Ankyrin repeat domain-containing protein 55 (Ankrd55) in Mus musculus [Q8BLD6]

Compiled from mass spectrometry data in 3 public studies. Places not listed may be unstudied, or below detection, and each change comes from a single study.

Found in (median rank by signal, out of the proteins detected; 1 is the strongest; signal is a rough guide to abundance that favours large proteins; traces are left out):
* quadriceps muscle; no. 1900 of 4000 (1 study)

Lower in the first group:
* phagosomes isolated from RAW264.7 mouse macrophages; IFN-γ activation vs resting: quantified only in resting (n=3)

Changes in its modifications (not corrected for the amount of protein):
* S472 phosphorylation (Q8BLD6): mouse 3T3-L1 adipocytes differentiated in culture; dexamethasone vs untreated, both insulin-stimulated: 3.7-fold lower (n=4)
* S474 phosphorylation (Q8BLD6): mouse 3T3-L1 adipocytes differentiated in culture; chronic insulin vs untreated, both insulin-stimulated: 3.2-fold higher (n=4)
* S474 phosphorylation (Q8BLD6): mouse 3T3-L1 adipocytes differentiated in culture; TNF vs untreated, both insulin-stimulated: 11-fold higher (n=4)
* S474 phosphorylation (Q8BLD6): mouse 3T3-L1 adipocytes differentiated in culture; TNF vs untreated, both unstimulated: 8.9-fold higher (n=4)